Title: IRE1α-FLAG interaction partners in human LS174T colon cells: anti-FLAG pull-down versus cells without the transgene

IRE1α (gene ERN1) is an endoplasmic reticulum stress sensor of the unfolded protein response. When unfolded proteins build up, the chaperone BiP releases it, and it then splices XBP1 mRNA to make an active transcription factor. FLAG-tagged IRE1α was switched on with doxycycline for 24 hours in LS174T cells, a colon cancer line that keeps many goblet-cell features. It was captured with anti-FLAG antibody on streptavidin beads and compared with doxycycline-treated cells that carried only the regulator construct.

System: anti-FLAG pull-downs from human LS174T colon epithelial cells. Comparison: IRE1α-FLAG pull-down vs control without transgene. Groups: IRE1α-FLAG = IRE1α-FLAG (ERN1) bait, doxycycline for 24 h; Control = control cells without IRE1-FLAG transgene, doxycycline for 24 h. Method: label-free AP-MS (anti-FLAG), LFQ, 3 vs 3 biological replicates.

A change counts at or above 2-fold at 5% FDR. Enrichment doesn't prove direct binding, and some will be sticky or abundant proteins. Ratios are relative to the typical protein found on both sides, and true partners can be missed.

Of 337 proteins compared, 32 were enriched.

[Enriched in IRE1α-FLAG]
Gene,Accession,Fold
HSPA5,P11021,21×
GCN1,Q92616,15×
HACD3,Q9P035,14×
ATP2A2,P16615,8.8×
ATP5F1B,P06576,7.1×
RPN2,P04844,5.8×
GEMIN4,P57678,4.6×
HSPA8,P11142,4.4×
ATP5F1A,P25705,4.3×
TECR,Q9NZ01,4.2×
TUBA1C/TUBA1B/TUBA1A/…,Q9BQE3,3.9×
HSPA1B/HSPA1A,P0DMV9,3.6×
SLC12A2,P55011,3.5×
HSP90AB1,P08238,3.4×
TUBB,P07437,3.2×
EMD,P50402,2.7×
TUBB4B/TUBB4A,P68371,2.6×
DDX20,Q9UHI6,2.4×
DHCR24,Q15392,2.4×
LRRC59,Q96AG4,2.3×
DHRS2,Q13268,2.2×
RPS27,P42677,2.2×
RPS15A,P62244,2.1×
EPPK1,P58107,2.1×
HSP90AA1,P07900,2.1×

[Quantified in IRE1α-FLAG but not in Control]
Gene,Protein id,Replicates detected
ERN1,O75460,3/3
SEC61A1/SEC61A2,P61619,3/3
CDC37,Q16543,3/3
SLC39A7,Q92504,3/3
ARFGEF2,Q9Y6D5,3/3
RPS5,P46782,3/3
DDOST,P39656,3/3

The ER chaperone BiP (HSPA5) is the most enriched partner, which fits its known binding to the IRE1α luminal domain. The SEC61 translocon, oligosaccharyltransferase subunits (RPN2, DDOST) and the kinase co-chaperone CDC37 with HSP90 were also recovered. The bait was overexpressed, and heat-shock proteins, tubulins and mitochondrial ATP synthase subunits are frequent background in affinity pull-downs, so these hits need independent confirmation.